Title: Escherichia coli Uncharacterized protein YigA (yigA) [P23305]

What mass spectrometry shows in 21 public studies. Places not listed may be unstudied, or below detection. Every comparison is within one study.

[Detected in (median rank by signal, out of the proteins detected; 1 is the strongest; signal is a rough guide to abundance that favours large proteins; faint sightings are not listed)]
cultured cells (Escherichia coli with Escherichia virus T7) — #1400 of 2700 (1 study)
cultured cells — #1400 of 2100 (17 studies, middle half 1100 to 1600)
biofilm — #1600 of 2400 (1 study)

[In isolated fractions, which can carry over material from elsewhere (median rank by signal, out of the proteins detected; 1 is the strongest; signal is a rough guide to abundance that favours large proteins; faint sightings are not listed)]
cultured cells, protein aggregates — #250 of 2400 (1 study)

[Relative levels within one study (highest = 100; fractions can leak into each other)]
fractions of cultured cells: membrane vesicles, gradient fraction 8 100, membrane vesicles 92, membrane vesicles, gradient fraction 7 79, membrane vesicles, gradient fraction 10 67, down to membrane vesicles, gradient fraction 3 35

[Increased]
biofilms of Escherichia coli strain Ec775; TMN vs water control: 2.3× (n=4)

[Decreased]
Escherichia coli K-12 cells; editing-deficient IleRS vs wild-type IleRS, both with clpB deletion and norvaline added: 1.6× (n=4)
Escherichia coli K-12 cells; norvaline added vs no addition, editing-deficient IleRS with clpB deletion: 1.6× (n=4)
Escherichia coli BW25113 cells grown in Mueller Hinton broth, stationary phase; tolC ybjP double deletion vs wild type, stationary phase: 1.8× (n=3)